**Mus musculus Aox3, Aldehyde oxidase 3 [G3X982]**

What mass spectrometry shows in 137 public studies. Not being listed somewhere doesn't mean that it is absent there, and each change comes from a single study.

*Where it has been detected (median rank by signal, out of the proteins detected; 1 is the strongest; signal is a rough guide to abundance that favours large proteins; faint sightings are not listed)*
- alveolar type 2 cells  no. 140 of 3700 (1 study)
- hepatocytes  no. 220 of 6600 (3 studies, 140 to 2300)
- liver  no. 260 of 4300 (94 studies, middle half 150 to 520)
- type II pneumocytes  no. 400 of 1600 (1 study)
- trachea  no. 440 of 1300 (1 study)
- lung  no. 1100 of 5700 (19 studies, middle half 540 to 1500)
- cerebrospinal fluid  no. 940 of 2800 (1 study)
- cardiac outflow tract  no. 1800 of 6200 (1 study)
- quadriceps muscle  no. 1600 of 4000 (1 study)
- skin fibroblasts  no. 1900 of 5400 (1 study)
- lung tumor  no. 2000 of 5500 (1 study)
- stomach  no. 2400 of 8000 (2 studies, 680 to 4100)
- subcutaneous adipose tissue  no. 2300 of 6200 (2 studies, 160 to 4400)
- saliva  no. 1600 of 2700 (1 study)
- NIH-3T3 cells  no. 2100 of 5000 (2 studies, 1800 to 2500)
- visceral adipose tissue  no. 2400 of 6300 (2 studies, 210 to 4600)
- spleen  no. 4300 of 8600 (3 studies, 2200 to 5100)
- liver sinusoidal endothelial cells  no. 4400 of 6500 (1 study)
- testis  no. 4500 of 6800 (2 studies, 3600 to 5400)

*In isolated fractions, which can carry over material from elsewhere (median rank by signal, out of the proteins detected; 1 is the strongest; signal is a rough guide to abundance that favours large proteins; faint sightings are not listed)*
- liver, post-nuclear supernatant  no. 66 of 3800 (1 study)
- liver, cytoplasm  no. 390 of 6600 (1 study)
- hepatocytes, culture medium  no. 200 of 1400 (1 study)
- liver, extracellular vesicles  no. 250 of 1400 (1 study)
- liver, membranes  no. 440 of 3500 (1 study)
- primary hepatocytes, culture medium  no. 440 of 2900 (1 study)
- liver, mitochondria  no. 750 of 2700 (1 study)
- liver, nuclear extract  no. 1800 of 6500 (1 study)

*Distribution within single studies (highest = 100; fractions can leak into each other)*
- liver 100, kidney 8, brain 6
- liver 100, brain 10, kidney 8
- liver 100, lung 21

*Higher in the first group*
- liver of male C57BL/6 mice | NPLC0393 vs no NPLC0393, both with CCl4 | 1.6x (n=3)
- liver of C57BL/6J mice | 4 weeks vs 1 week of age | 1.8x (n=10)
- mouse NIH 3T3 fibroblasts | 10% vs 1% fetal calf serum (48 h) | 4.3x (n=3)
- testes of adult mice | Mov10l1 conditional knockout vs littermate control | 3.3x (n=5)
- testis of six-week-old male C57 mice | NHWD870 (4 mg/kg, 3 weeks) vs untreated | 1.3x (n=3)

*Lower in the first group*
- bronchoalveolar lavage fluid of mice after intratracheal instillation | carbon black (162 µg, day 1) vs vehicle control | 4.6x (n=3)
- bronchoalveolar lavage fluid of mice | LPS (48 h) vs unchallenged, wild type mice | 8.7x
- bronchoalveolar lavage fluid of mice | LPS (48 h) vs unchallenged, mannose receptor knockout mice | 9.6x
- mitochondria isolated from liver of adult C3H/HeJ mice | DEN-induced tumor vs saline-treated liver | 2.6x (n=8)
- mitochondria isolated from liver of adult C3H/HeJ mice | DEN-induced tumor vs nontumor tissue of DEN-treated mice | 3.2x (n=9)
- livers of 5-week-old HyD-LIR flox/flox mice | hepatocyte-specific HyD-LIR-Venus expression (Alb-Cre) vs HyD-LIR flox/flox control without Cre | 2.3x
- liver of C57BL/6N-background mice | Apc/Smad4 intestinal cancer cachexia vs wild-type littermates, females | 1.3x (n=2)
- liver of C57BL/6N-background mice | Apc/Smad4 intestinal cancer cachexia vs wild-type littermates, males | 2.1x (n=2)
- liver of BALB/c nude mice | SEKI melanoma xenograft cachexia vs tumour-free controls, females | 1.4x (n=2)
- liver of BALB/c nude mice | SEKI melanoma xenograft cachexia vs tumour-free controls, males | 2.4x (n=2)
- liver of mice | CDAHFD vs regular chow | 1.7x (n=6)
- liver of male C57BL/6 mice | CCl4 vs olive oil control | 2.8x (n=3)
- liver of LAP-tTA/tetO-MYC mice | MYC-driven hepatocellular carcinoma (MYC on) vs normal liver (MYC off) | 3.2x (n=9)
- liver of mice | advanced NASH (fibrotic) vs normal | 1.5x (n=8)
- liver of aged male C57BL/6J mice | polypharmacy vs untreated control | 1.8x (n=8)
- liver of Ldlr-deficient mice | high-fat diet vs regular chow diet, 3 months | 1.6x (n=6)
- liver of Ldlr-deficient mice | high-fat diet vs regular chow diet, 6 months | 1.7x (n=6)
- liver of mice | liver-specific Lonp1 knockout vs wild type | 7.8x (n=3)
- liver of adult male CD2F1 mice | C26 tumour-bearing cachexia vs PBS control, both vehicle-treated | 3.1x (n=4)
- liver of mice | long-acting glucagon analogue vs vehicle, chow diet | 3.6x (n=4)
- lung tissue of mice | bleomycin-induced fibrosis at day 28 vs healthy day 0 | 1.7x (n=4)
- lung tissue of mice | bleomycin vs saline, in Vcan heterozygous mice | 2.4x (n=3)
- lung of adult C57BL/6J mice | bleomycin (21 days) vs PBS, in wild type | 1.7x (n=3)

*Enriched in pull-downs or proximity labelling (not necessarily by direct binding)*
- streptavidin enrichments from pieces of mouse liver incubated with clickable probes | probe 3ga-labelled enrichment vs no-probe control | 2.1x (n=6)

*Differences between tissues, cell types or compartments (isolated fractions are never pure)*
- Mus musculus nuclear extract | kidney vs liver, ZT10 | 8.8x lower (n=3)
- hepatocytes sorted by CD73 and E-cadherin from mouse liver | lobule layer 8 vs lobule layer 1 | 3.2x higher (n=5)
- Mus musculus | liver vs brain | 16x higher (n=2)
- Mus musculus | liver vs brain | 10x higher (n=2)
- Mus musculus nuclear extract | lung vs liver, ZT7 | 2x lower (n=3)
- Mus musculus nuclear extract | lung vs liver, ZT10 | 6.2x lower (n=3)